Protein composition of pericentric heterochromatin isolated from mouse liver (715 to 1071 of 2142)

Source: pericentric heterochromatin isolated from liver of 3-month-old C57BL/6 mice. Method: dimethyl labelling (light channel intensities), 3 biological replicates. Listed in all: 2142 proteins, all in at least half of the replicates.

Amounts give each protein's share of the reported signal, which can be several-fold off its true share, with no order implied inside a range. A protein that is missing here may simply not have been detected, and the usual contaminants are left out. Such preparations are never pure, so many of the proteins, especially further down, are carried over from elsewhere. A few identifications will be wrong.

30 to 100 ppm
Aatf (Protein AATF)
Abcf1 (ATP-binding cassette sub-family F member 1)
Acaa2 (3-ketoacyl-CoA thiolase, mitochondrial)
Acad11 (Acyl-CoA dehydrogenase family member 11)
Acat1 (Acetyl-CoA acetyltransferase, mitochondrial)
Actl6b (Actin-like protein 6B)
Actr5 (Actin-related protein 5)
Actr8 (Actin-related protein 8)
Adarb1 (Double-stranded RNA-specific editase 1)
Adh1 (Alcohol dehydrogenase 1)
Aldob (Fructose-bisphosphate aldolase B)
Alkbh5 (RNA demethylase ALKBH5)
Ankib1 (Ankyrin repeat and IBR domain-containing protein 1)
Ap2a2 (AP-2 complex subunit alpha-2)
Ap2b1 (AP-2 complex subunit beta)
Ap2m1 (AP-2 complex subunit mu)
Apex1 (DNA repair nuclease/redox regulator APEX1)
Arid1a (AT-rich interactive domain-containing protein 1A)
Arid1b (AT-rich interactive domain-containing protein 1B)
Arid5b (AT-rich interactive domain-containing protein 5B)
Ash2l (Set1/Ash2 histone methyltransferase complex subunit ASH2)
Atad2 (ATPase family AAA domain-containing protein 2)
Atp5po (ATP synthase peripheral stalk subunit OSCP, mitochondrial)
Bacc1 (BPTF-associated chromatin complex component 1)
Bag1 (BAG family molecular chaperone regulator 1)
Bag5 (BAG family molecular chaperone regulator 5)
Baz2a (Bromodomain adjacent to zinc finger domain protein 2A)
Bcl7a (B-cell CLL/lymphoma 7 protein family member A)
Bdh1 (D-beta-hydroxybutyrate dehydrogenase, mitochondrial)
Brd7 (Bromodomain-containing protein 7)
Brd9 (Bromodomain-containing protein 9)
Brix1 (Ribosome biogenesis protein BRX1 homolog)
Ca3 (Carbonic anhydrase 3)
Caap1 (Caspase activity and apoptosis inhibitor 1)
Camsap3 (Calmodulin-regulated spectrin-associated protein 3)
Canx (Calnexin)
Cbx5 (Chromobox protein homolog 5)
Ccar2 (Cell cycle and apoptosis regulator protein 2)
Cdk12 (Cyclin-dependent kinase 12)
Cdk2ap1 (Cyclin-dependent kinase 2-associated protein 1)
Cdk9 (Cyclin-dependent kinase 9)
Cebpz (CCAAT/enhancer-binding protein zeta)
Cela2a (Chymotrypsin-like elastase family member 2A)
Cetn3 (Centrin-3)
Chd1 (Chromodomain-helicase-DNA-binding protein 1)
Chd8 (Chromodomain-helicase-DNA-binding protein 8)
Cirbp (Cold-inducible RNA-binding protein)
Clk3 (Dual specificity protein kinase CLK3)
Coil (Coilin)
Cox4i1 (Cytochrome c oxidase subunit 4 isoform 1, mitochondrial)
Cox5b (Cytochrome c oxidase subunit 5B, mitochondrial)
Cox6c (Cytochrome c oxidase subunit 6C)
Cox7a2 (Cytochrome c oxidase subunit 7A2, mitochondrial)
Cpsf4 (Cleavage and polyadenylation specificity factor subunit 4)
Cse1l (Exportin-2)
Csnk2a2 (Casein kinase II subunit alpha')
Cstf2t (Cleavage stimulation factor subunit 2 tau variant)
Ctrl (Chymopasin)
Cwc25 (Pre-mRNA-splicing factor CWC25 homolog)
Cwf19l2 (CWF19-like protein 2)
Cycs (Cytochrome c, somatic)
Cyp1a2 (Cytochrome P450 1A2)
Cyp2c69 (Cytochrome P450, family 2, subfamily c, polypeptide 69)
Cyp3a11 (Cytochrome P450 3A11)
D8Ertd738e (Leydig cell tumor 10 kDa protein homolog)
Ddx19b (RNA helicase)
Ddx24 (ATP-dependent RNA helicase DDX24)
Ddx31 (ATP-dependent DNA helicase DDX31)
Ddx3y (ATP-dependent RNA helicase DDX3Y)
Ddx42 (ATP-dependent RNA helicase DDX42)
Ddx56 (Probable ATP-dependent RNA helicase DDX56)
Decr2 (Peroxisomal 2,4-dienoyl-CoA reductase [(3E)-enoyl-CoA-producing])
Dhx16 (Pre-mRNA-splicing factor ATP-dependent RNA helicase DHX16)
Dhx37 (DEAH (Asp-Glu-Ala-His) box polypeptide 37)
Dhx38 (Pre-mRNA-splicing factor ATP-dependent RNA helicase PRP16)
Dis3 (Exosome complex exonuclease RRP44)
Dnaja3 (DnaJ homolog subfamily A member 3, mitochondrial)
Dnajc17 (DnaJ homolog subfamily C member 17)
Dync1h1 (Cytoplasmic dynein 1 heavy chain 1)
Eef1g (Elongation factor 1-gamma)
Ehmt2 (Histone-lysine N-methyltransferase EHMT2)
Eif2s3x (Eukaryotic translation initiation factor 2 subunit 3, X-linked)
Eif4a1 (Eukaryotic initiation factor 4A-I)
Eif5b (Eukaryotic translation initiation factor 5B)
Eif6 (Eukaryotic translation initiation factor 6)
Eloa (Elongin-A)
Elob (Elongin-B)
Eloc (Elongin-C)
Ercc2 (General transcription and DNA repair factor IIH helicase subunit XPD)
Ercc3 (General transcription and DNA repair factor IIH helicase/translocase subunit XPB)
Erlin2 (Erlin-2)
Esrra (Steroid hormone receptor ERR1)
Etf1 (Eukaryotic peptide chain release factor subunit 1)
Exoc2 (Exocyst complex component 2)
Exosc10 (Exosome complex component 10)
Exosc2 (Exosome complex component RRP4)
Exosc4 (Exosome complex component RRP41)
FAM120A (Constitutive coactivator of PPAR-gamma-like protein 1)
Fam98a (Protein FAM98A)
Fam98b (Protein FAM98B)
Fbxo38 (F-box only protein 38)
Fga (Fibrinogen alpha chain)
Fgb (Fibrinogen beta chain)
Fgg (Fibrinogen gamma chain)
Ftsj3 (pre-rRNA 2'-O-ribose RNA methyltransferase FTSJ3)
Fyttd1 (UAP56-interacting factor)
Gabpa (GA-binding protein alpha chain)
Gapdh (Glyceraldehyde-3-phosphate dehydrogenase)
Gatad2b (Transcriptional repressor p66-beta)
Gck (Hexokinase-4)
Gle1 (mRNA export factor GLE1)
Gnl2 (Nucleolar GTP-binding protein 2)
Gnmt (Glycine N-methyltransferase)
Gpkow (G-patch domain and KOW motifs-containing protein)
Gripap1 (GRIP1-associated protein 1)
Grwd1 (Glutamate-rich WD repeat-containing protein 1)
Gstm6 (Glutathione S-transferase Mu 6)
Gstp1/Gstp2 (Glutathione S-transferase P 1)
Gtf2h1 (General transcription factor IIH subunit 1)
Gtf2h4 (General transcription factor IIH subunit 4)
Gtf3c2 (General transcription factor 3C polypeptide 2)
Gtf3c3 (General transcription factor IIIC, polypeptide 3)
Gys2 (Glycogen [starch] synthase, liver)
H2bu2/H2bc26 (H2B.U histone 2)
Hadha (Trifunctional enzyme subunit alpha, mitochondrial)
Hdgf (Hepatoma-derived growth factor)
Hdgfl3 (Hepatoma-derived growth factor-related protein 3)
Hira (Protein HIRA)
Hmg20a (High mobility group protein 20A)
Hnrnph3 (Heterogeneous nuclear ribonucleoprotein H3)
Hpd (4-hydroxyphenylpyruvate dioxygenase)
Hsd11b1 (11-beta-hydroxysteroid dehydrogenase 1)
Hsd17b10 (3-hydroxyacyl-CoA dehydrogenase type-2)
Hsd17b12 (Very-long-chain 3-oxoacyl-CoA reductase)
Ifi204 (Interferon-activable protein 204)
Ilkap (Integrin-linked kinase-associated serine/threonine phosphatase 2C)
Ints12 (Integrator complex subunit 12)
Ints8 (Integrator complex subunit 8)
Iqgap2 (Ras GTPase-activating-like protein IQGAP2)
Iws1 (Protein IWS1 homolog)
Jph1 (Junctophilin-1)
Kdm2a (Lysine-specific demethylase 2A)
Kdm5a (Lysine-specific demethylase 5A)
Kpna1 (Importin subunit alpha-5)
Kpna2 (Importin subunit alpha-1)
Kpna3 (Importin subunit alpha-4)
Kri1 (Protein KRI1 homolog)
Las1l (Ribosomal biogenesis protein LAS1L)
Leng8 (Leukocyte receptor cluster member 8 homolog)
Lsm4 (U6 snRNA-associated Sm-like protein LSm4)
Lyar (Cell growth-regulating nucleolar protein)
Mad2l1 (Mitotic spindle assembly checkpoint protein MAD2A)
Mafg (Transcription factor MafG)
Mak16 (Protein MAK16 homolog)
Mdn1 (Midasin)
Meaf6 (Chromatin modification-related protein MEAF6)
Med12 (Mediator of RNA polymerase II transcription subunit 12)
Med13 (Mediator of RNA polymerase II transcription subunit 13)
Med15 (Mediator of RNA polymerase II transcription subunit 15)
Med16 (Mediator of RNA polymerase II transcription subunit 16)
Med21 (Mediator of RNA polymerase II transcription subunit 21)
Med23 (Mediator of RNA polymerase II transcription subunit 23)
Med24 (Mediator of RNA polymerase II transcription subunit 24)
Med4 (Mediator of RNA polymerase II transcription subunit 4)
Med8 (Mediator of RNA polymerase II transcription subunit 8)
Med9 (Mediator of RNA polymerase II transcription subunit 9)
Mlx (Max-like protein X)
Mogs (Mannosyl-oligosaccharide glucosidase)
Morf4l1 (Mortality factor 4-like protein 1)
Mre11 (Double-strand break repair protein MRE11)
Mrrf (Ribosome-recycling factor, mitochondrial)
Msi2 (RNA-binding protein Musashi homolog 2)
Mtco2 (Cytochrome c oxidase subunit 2)
Mthfd1 (C-1-tetrahydrofolate synthase, cytoplasmic)
Mycbp (c-Myc-binding protein)
Myh14 (Myosin-14)
Myh4 (Myosin-4)
Myl11 (Myosin regulatory light chain 11)
Myl12b (Myosin regulatory light chain 12B)
Naa40 (N-alpha-acetyltransferase 40)
Nab1 (NGFI-A-binding protein 1)
Nabp2 (SOSS complex subunit B1)
Nacc1 (Nucleus accumbens-associated protein 1)
Nat8f2 (N-acetyltransferase family 8 member 2)
Nbea (Neurobeachin)
Ncbp2 (Nuclear cap-binding protein subunit 2)
Ncoa2 (Nuclear receptor coactivator 2)
Ncor1 (Nuclear receptor corepressor 1)
Ndc1 (Nucleoporin NDC1)
Nfyc (Nuclear transcription factor Y subunit gamma)
Nipsnap1 (Protein NipSnap homolog 1)
Nkap (NF-kappa-B-activating protein)
Nmt1 (Glycylpeptide N-tetradecanoyltransferase 1)
Noc2l (Nucleolar complex protein 2 homolog)
Noc4l (Nucleolar complex protein 4 homolog)
Nol10 (Nucleolar protein 10)
Nomo1 (BOS complex subunit NOMO1)
Nop14 (Nucleolar protein 14)
Nop16 (Nucleolar protein 16)
Nop9 (Nucleolar protein 9)
Nr5a2 (Nuclear receptor subfamily 5 group A member 2)
Nrf1 (Nuclear respiratory factor 1)
Nsun2 (RNA cytosine C(5)-methyltransferase NSUN2)
Nudt16l1 (Tudor-interacting repair regulator protein)
Nup42 (Nucleoporin NUP42)
Nxt2 (NTF2-related export protein 2)
Onecut2/Onecut3 (One cut domain family member 2)
Pabpc1 (Polyadenylate-binding protein 1)
Pak1ip1 (p21-activated protein kinase-interacting protein 1)
Pcbd1 (Pterin-4-alpha-carbinolamine dehydratase)
Pcid2 (PCI domain-containing protein 2)
Pdia5 (Protein disulfide-isomerase A5)
Pes1 (Pescadillo homolog)
Phb1 (Prohibitin 1)
Phf14 (PHD finger protein 14)
Phf2 (Lysine-specific demethylase PHF2)
Phip (PH-interacting protein)
Pias1 (E3 SUMO-protein ligase PIAS1)
Plbd1 (Phospholipase B-like 1)
Pnisr (Arginine/serine-rich protein PNISR)
Pno1 (RNA-binding protein PNO1)
Pogz (Pogo transposable element with ZNF domain)
Polb (DNA polymerase beta)
Polr1c (DNA-directed RNA polymerases I and III subunit RPAC1)
Polr2i (DNA-directed RNA polymerase II subunit RPB9)
Pom121 (Nuclear envelope pore membrane protein POM 121)
Ppan (Suppressor of SWI4 1 homolog)
Ppara (Peroxisome proliferator-activated receptor alpha)
Ppia (Peptidyl-prolyl cis-trans isomerase A)
Pqbp1 (Polyglutamine-binding protein 1)
Prc1 (Protein regulator of cytokinesis 1)
Prpf40b (Pre-mRNA-processing factor 40 homolog B)
Ptges3 (Prostaglandin E synthase 3)
Pwp2 (Periodic tryptophan protein 2 homolog)
Qki (KH domain-containing RNA-binding protein QKI)
Rangap1 (Ran GTPase-activating protein 1)
Rbfox2 (RNA binding protein fox-1 homolog 2)
Rbm15b (Putative RNA-binding protein 15B)
Rbm27 (RNA-binding protein 27)
Rbm6 (RNA binding motif protein 6)
Rcl1 (RNA 3'-terminal phosphate cyclase-like protein)
Rcor1 (REST corepressor 1)
Rfc1 (Replication factor C subunit 1)
Rfc4 (Replication factor C subunit 4)
Rnf2 (E3 ubiquitin-protein ligase RING2)
Rnpc3 (RNA-binding region-containing protein 3)
Rpf2 (Ribosome production factor 2 homolog)
Rpl29 (Large ribosomal subunit protein eL29)
Rpl36a (Large ribosomal subunit protein eL42)
Rplp1 (Large ribosomal subunit protein P1)
Rpp30 (Ribonuclease P protein subunit p30)
Rprd1a (Regulation of nuclear pre-mRNA domain-containing protein 1A)
Rprd2 (Regulation of nuclear pre-mRNA domain-containing protein 2)
Rps21 (Small ribosomal subunit protein eS21)
Rps29 (Small ribosomal subunit protein uS14)
Rrbp1 (Ribosome-binding protein 1)
Rreb1 (Ras-responsive element-binding protein 1)
Rrp15 (RRP15-like protein)
Rrp1b (Ribosomal RNA processing protein 1 homolog B)
Rrp7a (Ribosomal RNA-processing protein 7 homolog A)
Rsrp1 (Arginine/serine-rich protein 1)
Sap30bp (SAP30-binding protein)
Scaf8 (SR-related and CTD-associated factor 8)
Sds (L-serine dehydratase/L-threonine deaminase)
Sec13 (Protein SEC13 homolog)
Sec61b (Protein transport protein Sec61 subunit beta)
Sec63 (Translocation protein SEC63 homolog)
Senp3 (Sentrin-specific protease 3)
Septin9 (Septin-9)
Slc25a5 (ADP/ATP translocase 2)
Smarcc1 (SWI/SNF complex subunit SMARCC1)
Smarcd1 (SWI/SNF-related matrix-associated actin-dependent regulator of chromatin subfamily D member 1)
Smndc1 (Survival of motor neuron-related-splicing factor 30)
Snrnp27 (U4/U6.U5 small nuclear ribonucleoprotein 27 kDa protein)
Spcs2 (Signal peptidase complex subunit 2)
Spen (Msx2-interacting protein)
Spin1 (Spindlin-1)
Sptan1 (Spectrin alpha chain, non-erythrocytic 1)
Srcap (Snf2-related CREBBP activator protein)
Srp72 (Signal recognition particle subunit SRP72)
Srsf9 (Serine/arginine-rich splicing factor 9)
Stat1 (Signal transducer and activator of transcription 1)
Stat5b (Signal transducer and activator of transcription 5B)
Strbp (Spermatid perinuclear RNA-binding protein)
Sugp1 (SURP and G-patch domain-containing protein 1)
Sun1 (SUN domain-containing protein 1)
Supt4h1b/Supt4h1a (Transcription elongation factor SPT4-B)
Surf6 (Surfeit locus protein 6)
Suz12 (Polycomb protein Suz12)
Syf2 (Pre-mRNA-splicing factor SYF2)
Tada1 (Transcriptional adapter 1)
Tada3 (Transcriptional adapter 3)
Taf1 (Transcription initiation factor TFIID subunit 1)
Taf4 (TATA-box binding protein associated factor 4)
Taf7 (Transcription initiation factor TFIID subunit 7)
Taf9 (Transcription initiation factor TFIID subunit 9)
Tbx3 (T-box transcription factor TBX3)
Tcea3 (Transcription elongation factor A protein 3)
Tcof1 (Treacle protein)
Terf2 (Telomeric repeat-binding factor 2)
Terf2ip (Telomeric repeat-binding factor 2-interacting protein 1)
Tex10 (Testis-expressed protein 10)
Tgm2 (Protein-glutamine gamma-glutamyltransferase 2)
Thap11 (THAP domain-containing protein 11)
Thyn1 (Thymocyte nuclear protein 1)
Tmt1b (Thiol S-methyltransferase TMT1B)
Tnpo3 (Transportin-3)
Tra2a (Transformer-2 protein homolog alpha)
Trim26 (Tripartite motif-containing protein 26)
Trir (Telomerase RNA component interacting RNase)
Trmt1l (tRNA (guanine(27)-N(2))-dimethyltransferase)
Ttc14 (Tetratricopeptide repeat protein 14)
Tuba1a/Tuba3a (Tubulin alpha-1A chain)
Tubb4b (Tubulin beta-4B chain)
Tubb5 (Tubulin beta-5 chain)
Txnl4a (Thioredoxin-like protein 4A)
Ube2i (SUMO-conjugating enzyme UBC9)
Ubp1 (Upstream-binding protein 1)
Uchl5 (Ubiquitin carboxyl-terminal hydrolase isozyme L5)
Ugt1a6 (UDP-glucuronosyltransferase 1A6)
Uqcrc1 (Cytochrome b-c1 complex subunit 1, mitochondrial)
Uqcrc2 (Cytochrome b-c1 complex subunit 2, mitochondrial)
Usf2 (Upstream stimulatory factor 2)
Usp3 (Ubiquitin carboxyl-terminal hydrolase 3)
Utp11 (Probable U3 small nucleolar RNA-associated protein 11)
Utp15 (U3 small nucleolar RNA-associated protein 15 homolog)
Utp3 (Something about silencing protein 10)
Utp6 (U3 small nucleolar RNA-associated protein 6 homolog)
Vapa (Vesicle-associated membrane protein-associated protein A)
Vcp (Transitional endoplasmic reticulum ATPase)
Vdac2 (Non-selective voltage-gated ion channel VDAC2)
Vps72 (Vacuolar protein sorting-associated protein 72 homolog)
Wapl (Wings apart-like protein homolog)
Wdr3 (WD repeat-containing protein 3)
Wdr75 (WD repeat-containing protein 75)
Wiz (Protein Wiz)
Xpc (DNA repair protein complementing XP-C cells homolog)
Xpo1 (Exportin-1)
Xrcc1 (DNA repair protein XRCC1)
Xrcc5 (X-ray repair cross-complementing protein 5)
Xrn2 (5'-3' exoribonuclease 2)
Ywhag (14-3-3 protein gamma)
Zc3h4 (Zinc finger CCCH domain-containing protein 4)
Zfp384 (Zinc finger protein 384)
Zgpat (Zinc finger CCCH-type with G patch domain-containing protein)
Zhx1 (Zinc fingers and homeoboxes protein 1)
Zhx3 (Zinc fingers and homeoboxes protein 3)
Zmat2 (Zinc finger matrin-type protein 2)
Zmynd11 (Zinc finger MYND domain-containing protein 11)
Znf22 (Zinc finger protein 22)
Znf318 (Zinc finger protein 318)
Znf512 (Zinc finger protein 512)
Znf592 (Zinc finger protein 592)
Znf593 (Zinc finger protein 593)
Znf655 (Zinc finger protein 655)
Znf800 (Zinc finger protein 800)
Zranb2 (Zinc finger Ran-binding domain-containing protein 2)